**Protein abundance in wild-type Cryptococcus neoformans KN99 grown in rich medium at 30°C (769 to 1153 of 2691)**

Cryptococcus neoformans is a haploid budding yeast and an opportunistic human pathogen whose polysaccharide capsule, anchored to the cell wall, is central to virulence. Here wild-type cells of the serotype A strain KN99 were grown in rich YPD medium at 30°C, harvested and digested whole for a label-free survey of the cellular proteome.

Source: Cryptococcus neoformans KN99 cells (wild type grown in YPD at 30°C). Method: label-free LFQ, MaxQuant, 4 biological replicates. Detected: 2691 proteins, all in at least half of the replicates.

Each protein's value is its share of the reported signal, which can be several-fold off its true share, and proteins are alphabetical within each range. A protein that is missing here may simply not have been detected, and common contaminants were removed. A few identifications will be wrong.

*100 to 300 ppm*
Alternative oxidase, mitochondrial (AOX1); Serine/threonine-protein phosphatase 2B catalytic subunit A1 (CNA1); Mitochondrial import inner membrane translocase subunit (CNAG_00019); Ribosome assembly protein 1 (CNAG_00044); CsbD-like domain-containing protein (CNAG_00075); Mitochondrial pyruvate carrier (CNAG_00092); U1 small nuclear ribonucleoprotein 70kDa (CNAG_00140); Protein transport protein sec16 (CNAG_00148); NADH dehydrogenase (Ubiquinone) 1 alpha subcomplex 4 (CNAG_00149); Oxidoreductase (CNAG_00154); Alpha-aminoadipic semialdehyde synthase (CNAG_00247); Vacuolar protein 8 (CNAG_00354); Survival factor 1 (CNAG_00356); Secondary thiamine-phosphate synthase enzyme, variant (CNAG_00400); Glyoxal oxidase (CNAG_00407); Electron transfer flavoprotein-ubiquinone oxidoreductase (CNAG_00462); Pre-mRNA-splicing factor RSE1 (CNAG_00464); CCHC-type domain-containing protein (CNAG_00520); Mitochondrial import inner membrane translocase subunit TIM50 (CNAG_00533); Large subunit ribosomal protein L16 (CNAG_00535); Capsular associated protein (CNAG_00600); DNA topoisomerase 2-associated protein PAT1 (CNAG_00665); CAP64 gene product-related (CNAG_00701); RuvB-like helicase (CNAG_00705); UV excision repair protein RAD23 (CNAG_00772); E3 ubiquitin ligase complex SCF subunit (CNAG_00829); Uncharacterized protein (CNAG_01025).
Protein YOP1 (CNAG_01031); Superkiller protein 3 (CNAG_01039); Mitochondrial zinc maintenance protein 1, mitochondrial (CNAG_01089); Eukaryotic translation initiation factor 3 subunit K (CNAG_01111); Small ribosomal subunit protein mS23 (CNAG_01136); RNA helicase (CNAG_01140); Replication protein A subunit (CNAG_01144); Actin-related protein 2/3 complex subunit 4 (CNAG_01147); Hsp70-like protein (CNAG_01185); Sm protein F (CNAG_01198); DNA-directed RNA polymerase subunit beta (CNAG_01235); Arginine biosynthesis bifunctional protein ArgJ, mitochondrial (CNAG_01238); Mitochondrial import inner membrane translocase subunit (CNAG_01253); Aldo-keto reductase (CNAG_01257); Myosin I binding protein (CNAG_01261); Nucleic acid-binding protein (CNAG_01291); Lysophospholipase NTE1 (CNAG_01298); Large subunit ribosomal protein L17 (CNAG_01320); Mannose-6-phosphate isomerase, variant (CNAG_01341); Small subunit ribosomal protein S2 (CNAG_01345); Pumilio domain-containing protein c (CNAG_01360); guanylate kinase (CNAG_01364); Septin ring protein (CNAG_01373); Mitochondrial import inner membrane translocase subunit (CNAG_01397); Ribosome assembly protein 4, variant (CNAG_01432); NADH-ubiquinone oxidoreductase 9.5 kDa subunit (CNAG_01451); Serine/threonine-protein phosphatase (CNAG_01496).
WD-repeat protein (CNAG_01547); Nucleolar protein 12 (CNAG_01564); Glycine cleavage system P protein (CNAG_01594); Template-activating factor I (CNAG_01598); Glutamate-rich WD repeat-containing protein 1 (CNAG_01600); Large subunit GTPase 1 (CNAG_01634); DNA polymerase phi subunit (CNAG_01641); Large subunit ribosomal protein L7 (CNAG_01650); Cyclin-dependent kinase 1 (CNAG_01664); Small subunit ribosomal protein S15 (CNAG_01679); ATP-dependent metalloprotease (CNAG_01688); DnaJ homolog 1, mitochondrial (CNAG_01696); Translation initiation factor 5 (CNAG_01709); Glycerol-3-phosphate O-acyltransferase/dihydroxyacetone phosphate acyltransferase (CNAG_01711); Uncharacterized protein (CNAG_01753); Fe-S cluster assembly protein DRE2 (CNAG_01802); DUF1014-domain-containing protein (CNAG_01811); Ribosomal protein (CNAG_01819); Vacuolar protein sorting-associated protein 35 (CNAG_01837); protein kinase C (CNAG_01845); Flavoprotein (CNAG_01846); Heparinase II/III family protein (CNAG_01854); Senescence domain-containing protein (CNAG_01892); ATPase GET3 (CNAG_01923); Proteasome subunit beta (CNAG_01957); Het-c2 protein (CNAG_01958); Uncharacterized protein (CNAG_02002).
OTU domain-containing protein 6B (CNAG_02004); Mitochondrial-processing peptidase subunit alpha (CNAG_02074); Cytoplasmic protein (CNAG_02079); Acyl-CoA-dependent ceramide synthase (CNAG_02086); Chromatin remodeling-related protein (CNAG_02134); Small subunit ribosomal protein S6 (CNAG_02136); NADH dehydrogenase [ubiquinone] 1 alpha subcomplex subunit (CNAG_02140); Uncharacterized protein (CNAG_02145); E2 ubiquitin-conjugating enzyme (CNAG_02148); Signal recognition particle 54 kDa protein (CNAG_02174); Serine/threonine-protein phosphatase (CNAG_02177); Endonuclease (CNAG_02204); GST N-terminal domain-containing protein (CNAG_02263); uracil phosphoribosyltransferase (CNAG_02337); Enoyl reductase (CNAG_02372); NADH dehydrogenase [ubiquinone] 1 beta subcomplex subunit 9 (CNAG_02403); Pre-mRNA-splicing factor SYF1 (CNAG_02426); NADH dehydrogenase (CNAG_02443); Importin beta-2 subunit (CNAG_02457); GTPase activating protein (CNAG_02458); RNA helicase (CNAG_02502); Glutathione peroxidase (CNAG_02503); Mitochondrial fission 1 protein (CNAG_02519); N-terminal Ras-GEF domain-containing protein (CNAG_02529); protein-ribulosamine 3-kinase (CNAG_02542); Nuclear pore complex protein Nup205 (CNAG_02547); UBA/TS-N domain-containing protein (CNAG_02568).
Tim44-like domain-containing protein (CNAG_02687); Uncharacterized protein (CNAG_02704); Small ribosomal subunit protein uS19m (CNAG_02709); Nuclear GTP-binding protein (CNAG_02720); Endoplasmic reticulum protein (CNAG_02753); Solute carrier family 30 (Zinc transporter), member 1, variant (CNAG_02806); ornithine carbamoyltransferase (CNAG_02812); Glycerol-3-phosphate dehydrogenase (CNAG_02815); Nuclear pore protein (CNAG_02816); NADH dehydrogenase [ubiquinone] 1 beta subcomplex subunit 7 (CNAG_02833); Endoplasmic reticulum protein (CNAG_02891); alcohol dehydrogenase (NADP(+)) (CNAG_02903); Hydrolase (CNAG_02920); Protein disulfide-isomerase (CNAG_02927); Translocation protein SEC63 (CNAG_02937); Cytochrome c oxidase subunit 13, mitochondrial (CNAG_02938); U3 small nucleolar RNA-associated protein 13 (CNAG_02982); Nuclear protein (CNAG_02998); PWI domain-containing protein (CNAG_03027); PEBP-like protein (CNAG_03106); Inhibitor I9 domain-containing protein (CNAG_03114); Small subunit ribosomal protein S23 (CNAG_03127); Uncharacterized protein (CNAG_03143); Endoplasmic oxidoreductin 1 (CNAG_03176); Lactamase (CNAG_03232); Histone acetyltransferase type B subunit 2 (CNAG_03297); ribose-phosphate diphosphokinase (CNAG_03335).
NifU-like protein c (CNAG_03395); Uncharacterized protein (CNAG_03408); Uncharacterized protein (CNAG_03416); Pyruvate dehydrogenase X component (CNAG_03509); non-specific serine/threonine protein kinase (CNAG_03567); Rab GDP dissociation inhibitor (CNAG_03591); Ubiquilin (CNAG_03598); Probable quinone oxidoreductase (CNAG_03618); PH domain-containing protein (CNAG_03655); RNA helicase (CNAG_03699); Serine/threonine-protein phosphatase (CNAG_03706); Ribosome assembly factor mrt4 (CNAG_03789); Sterol 24-C-methyltransferase (CNAG_03819); Methionine aminopeptidase (CNAG_03926); NAD(P)H:quinone oxidoreductase, type IV (CNAG_03936); Transcription elongation factor SPT6 (CNAG_03950); F-actin capping protein (CNAG_03967); NmrA-like domain-containing protein (CNAG_03974); Proteasome subunit alpha type (CNAG_04001); GTP cyclohydrolase 1 (CNAG_04010); 26S proteasome regulatory subunit N9 (CNAG_04014); DNA replication licensing factor MCM5 (CNAG_04052); Translation initiation factor SUI1 (CNAG_04054); Endoribonuclease L-PSP (CNAG_04066); Oxysterol-binding protein (CNAG_04151); Large subunit ribosomal protein L15 (CNAG_04180); Protein transport protein SEC13 (CNAG_04194).
Actin binding protein (CNAG_04196); Protein CASP (CNAG_04207); Uncharacterized protein (CNAG_04257); PWWP domain-containing protein (CNAG_04284); E3 ubiquitin protein ligase (CNAG_04303); Uncharacterized protein (CNAG_04322); peptidyl-tRNA hydrolase (CNAG_04384); Splicing factor U2AF 35 kDa subunit (CNAG_04402); Mini-chromosome maintenance complex-binding protein (CNAG_04438); Splicing factor 3B subunit 1 (CNAG_04444); Small nuclear ribonucleoprotein, variant (CNAG_04465); Uncharacterized protein (CNAG_04478); Vacuolar protein sorting-associated protein 4 (CNAG_04510); Uncharacterized protein (CNAG_04612); ATP-binding cassette, subfamily F, member 3 (CNAG_04613); Cerevisin (CNAG_04625); ER to Golgi transport-related protein (CNAG_04651); Short-chain dehydrogenase (CNAG_04657); Periodic tryptophan protein 1 (CNAG_04694); Large ribosomal subunit protein uL23m (CNAG_04709); Dolichyl-diphosphooligosaccharide--protein glycosyltransferase subunit WBP1 (CNAG_04743); Mannose-6-phosphate isomerase (CNAG_04744); Cytoplasmic protein (CNAG_04760); Actin-related protein 2/3 complex subunit 3 (CNAG_04765); Uncharacterized protein (CNAG_04801); Peptidyl-prolyl cis-trans isomerase (CNAG_04823); NmrA-like domain-containing protein (CNAG_04934).
Orotidine 5'-phosphate decarboxylase (CNAG_04961); Translation initiation factor eIF2B subunit beta (CNAG_05007); ATP-dependent (S)-NAD(P)H-hydrate dehydratase (CNAG_05097); Uncharacterized protein (CNAG_05111); Oxysterol-binding protein (CNAG_05117); Carbonic anhydrase (CNAG_05144); Membrane fraction protein (CNAG_05154); Stomatin family protein (CNAG_05229); AP complex subunit beta (CNAG_05248); Vesicle-associated membrane protein 4 (CNAG_05277); Cell division control protein 42 (CNAG_05348); ribose-phosphate diphosphokinase (CNAG_05365); SYO1-like TPR repeats domain-containing protein (CNAG_05401); Uncharacterized protein (CNAG_05463); Imidazoleglycerol-phosphate dehydratase (CNAG_05509); Complex I-B15 (CNAG_05578); Indigoidine synthase A family protein (CNAG_05600); YbgI/family dinuclear metal center protein (CNAG_05614); Syntaxin 1B/2/3 (CNAG_05615); FACT complex subunit POB3 (CNAG_05661); TMEM205-like domain-containing protein (CNAG_05682); Casein kinase II subunit alpha (CNAG_05694); glucosamine-phosphate N-acetyltransferase (CNAG_05695); Actin cytoskeleton-regulatory complex protein SLA1 (CNAG_05734); V-type proton ATPase subunit G (CNAG_05788); Proteasome subunit alpha type (CNAG_05792); Splicing factor U2AF 65 kDa subunit (CNAG_05848).
Actin-related protein 2/3 complex subunit (CNAG_05878); Ubiquitin-conjugating enzyme E2 (CNAG_05886); Septin ring protein (CNAG_05925); Uncharacterized protein (CNAG_05939); Cytoplasmic protein (CNAG_06076); DNA sliding clamp PCNA (CNAG_06079); Inositol/phosphatidylinositol phosphatase (CNAG_06080); Protein transporter SEC24 (CNAG_06093); Glycerol-1-phosphatase (CNAG_06122); NADH dehydrogenase (Ubiquinone) Fe-S protein 6 (CNAG_06138); S-formylglutathione hydrolase (CNAG_06170); NADH dehydrogenase [ubiquinone] iron-sulfur protein 4, mitochondrial (CNAG_06180); Ribosomal RNA-processing protein 12 (CNAG_06277); AGC/Akt protein kinase (CNAG_06301); Protein transport protein Sec61 subunit beta (CNAG_06351); Cullin-1 (CNAG_06387); Mitochondrial splicing suppressor (CNAG_06446); Pentatricopeptide repeat-containing protein-mitochondrial domain-containing protein (CNAG_06456); RNA-binding protein Musashi (CNAG_06474); Pim1 protein RNA transporter 2 (CNAG_06545); UBX domain-containing protein 1 (CNAG_06625); C-22 sterol desaturase (CNAG_06644); Alpha-1,4 glucan phosphorylase (CNAG_06666); Thiamine-binding protein domain-containing protein (CNAG_06669); cysteine--tRNA ligase (CNAG_06713); RRM domain-containing protein (CNAG_06716); Nuclear cap-binding protein subunit 1 (CNAG_06753).
Uroporphyrinogen decarboxylase (CNAG_06799); Probable electron transfer flavoprotein subunit alpha (CNAG_06806); 26S proteasome regulatory subunit N7 (CNAG_06899); Cytoplasmic protein (CNAG_06905); Thiol-specific antioxidant protein 3 (CNAG_06917); ubiquitinyl hydrolase 1 (CNAG_06920); GAMM1 protein (CNAG_06946); MYO2 (CNAG_06971); tRNA-dihydrouridine(47) synthase [NAD(P)(+)] (CNAG_06997); 26S proteasome regulatory subunit N11 (CNAG_07028); AP-1 complex subunit gamma (CNAG_07318); 3'(2'),5'-bisphosphate nucleotidase (CNAG_07354); Atypical/ABC1/ABC1-C protein kinase (CNAG_07359); Transformation/transcription domain-associated protein (CNAG_07377); Pantoate--beta-alanine ligase (CNAG_07414); DUF1682-domain-containing protein (CNAG_07488); Nucleolar protein 15 (CNAG_07511); Capsular associated protein (CNAG_07554); Glucose-6-phosphate 1-epimerase (CNAG_07559); Synaptobrevin homolog YKT6 (CNAG_07570); MHD domain-containing protein (CNAG_07571); V-type proton ATPase subunit C (CNAG_07590); Plasma membrane protein (CNAG_07625); Large ribosomal subunit protein uL3m (CNAG_07637); Transcription elongation factor (CNAG_07679); ubiquitinyl hydrolase 1 (CNAG_07717); Glycylpeptide N-tetradecanoyltransferase (CNAG_07926).
2-methoxy-6-polyprenyl-1,4-benzoquinol methylase, mitochondrial (COQ5); Tetratricopeptide repeat and J domain-containing co-chaperone DNJ1 (DNJ1); Ribosome biogenesis protein ERB1 (ERB1); J9VED5; RNA cytidine acetyltransferase (NAT10); Nucleolar GTP-binding protein 2 (NOG2); Orotate phosphoribosyltransferase (URA5); Urease accessory protein 7 (URE7); ATP-dependent RNA helicase VAD1 (VAD1).

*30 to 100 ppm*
Pre-mRNA-splicing factor CLF1 (CLF1); Pre-mRNA-processing factor 6 (CNAG_00081); Splicing factor 3A subunit 1 (CNAG_00111); isopentenyl-diphosphate Delta-isomerase (CNAG_00265); 6-phosphogluconate dehydrogenase NADP-binding domain-containing protein (CNAG_00275); Ras-like protein (CNAG_00293); NADH dehydrogenase (Ubiquinone) 1 beta subcomplex 8 (CNAG_00329); Delta-aminolevulinic acid dehydratase (CNAG_00345); Uncharacterized protein (CNAG_00409); V-type proton ATPase subunit (CNAG_00448); Cytochrome c oxidase assembly factor 3 (CNAG_00471); Translation initiation factor eIF2B subunit epsilon (CNAG_00527); cAMP-dependent protein kinase regulatory subunit (CNAG_00570); PRA1 family protein (CNAG_00632); Nucleoporin nsp1 (CNAG_00666); Protein SYM1 (CNAG_00707); Capsular associated protein (CNAG_00746).
Uncharacterized protein (CNAG_00858); NADPH--cytochrome P450 reductase (CNAG_01003); Mitochondrial fission process protein 1 (CNAG_01010); N,N-dimethylglycine oxidase (CNAG_01046); CND01770-like protein (CNAG_01047); V-type proton ATPase subunit a (CNAG_01106); Nucleoporin NSP1 (CNAG_01199); Cleavage and polyadenylation specificity factor subunit 4 (CNAG_01526); Cell differentiation protein rcd1 (CNAG_01717); Vacuolar protein sorting-associated protein (CNAG_01722); Cytoplasmic protein (CNAG_01780); Stress-response A/B barrel domain-containing protein (CNAG_01822); Peptidyl-prolyl cis-trans isomerase (CNAG_01839); Ribosomal protein/NADH dehydrogenase domain-containing protein (CNAG_02033); Arp2/3 complex 34 kDa subunit (CNAG_02094); Glucose repression regulatory protein TUP1 (CNAG_02153); Epsin (CNAG_02213).
Cell cycle arrest protein BUB3 (CNAG_02267); peptidylprolyl isomerase (CNAG_02309); RNase III domain-containing protein (CNAG_02316); Ribosome biogenesis protein BRX1 (CNAG_02382); coproporphyrinogen oxidase (CNAG_02460); tRNA-splicing endonuclease subunit Sen54 (CNAG_02564); Uncharacterized protein (CNAG_02597); 60S ribosomal export protein NMD3 (CNAG_02672); Cytoplasmic protein (CNAG_02677); Protein arginine N-methyltransferase (CNAG_02829); Large ribosomal subunit protein mL44 (CNAG_02890); F-type H-transporting ATPase subunit J (CNAG_02961); Riboflavin kinase (CNAG_02976); ADP-ribose pyrophosphatase (CNAG_02986); Pre-mRNA-splicing factor PRP46 (CNAG_03271); DM2 domain-containing protein (CNAG_03285); Rho GDP-dissociation inhibitor (CNAG_03316).
Phospholipid binding protein (CNAG_03319); Calcium-binding protein NCS-1 (CNAG_03370); Arginase (CNAG_03542); DNA-directed RNA polymerases I and III subunit RPAC2 (CNAG_03636); NET1-associated nuclear protein 1 (U3 small nucleolar RNA-associated protein 17), variant (CNAG_03645); UDP-glucose:glycoprotein glucosyltransferase (CNAG_03648); Structural maintenance of chromosomes protein (CNAG_03767); Uncharacterized protein (CNAG_03873); Ras family protein (CNAG_03876); Endothelin-converting enzyme (CNAG_03935); BAR domain-containing protein (CNAG_04002); Peptide-methionine (R)-S-oxide reductase (CNAG_04017); 53 kDa brg1-associated factor b (CNAG_04048); Small nuclear ribonucleoprotein Sm D3 (CNAG_04050); 3-hydroxyacyl-CoA dehydrogenase (CNAG_04308); Translational machinery component (CNAG_04334); DNA-binding protein (CNAG_04530).
Oxidoreductase (CNAG_04955); Ubiquitin fusion degradation protein 1 (CNAG_04958); Signal recognition particle subunit SRP14 (CNAG_04994); Maltose O-acetyltransferase (CNAG_05023); Phospholipase A-2-activating protein (CNAG_05084); Signal recognition particle subunit SRP68 (CNAG_05240); U6 snRNA-associated Sm-like protein LSm7 (CNAG_05241); Pre-mRNA-processing protein 45 (CNAG_05416); Transcription activator snf2l1 (CNAG_05552); Cytochrome b5 (CNAG_05554); Uncharacterized protein (CNAG_05590); Serine/threonine-protein phosphatase 2A 56 kDa regulatory subunit (CNAG_05634); proteasome endopeptidase complex (CNAG_05770); Phosphoglycerate mutase (CNAG_05892); mRNA export factor (CNAG_06077); Protein CWC15 (CNAG_06315); Nucleolar protein 4 (CNAG_06472).
biotin synthase (CNAG_06621); Myosin heavy chain (CNAG_06631); RING-type E3 ubiquitin transferase (CNAG_06639); Maintenance of telomere capping protein 1 (CNAG_06673); Ribosome maturation protein SDO1 (CNAG_06881); Autophagy-related protein 3 (CNAG_06892); ubiquitinyl hydrolase 1 (CNAG_07333); DNA-directed RNA polymerase (CNAG_07409); Squalene synthase (CNAG_07510); Phosphoglycerate mutase (CNAG_07547); Midasin (CNAG_07855); Ubiquinone biosynthesis monooxygenase COQ6, mitochondrial (COQ6); Cyanate hydratase (cyn1); Delta(24(24(1)))-sterol reductase (ERG4); Transcription factor MBS1 (MBS1); Methylthioribulose-1-phosphate dehydratase (MDE1); Post-transcriptional regulator MKT1 (MKT1).
Methylthioribose-1-phosphate isomerase (MRI1); PAB1-binding protein 1 (PBP1); Lon protease homolog, mitochondrial (PIM1); Homoserine kinase (THR1).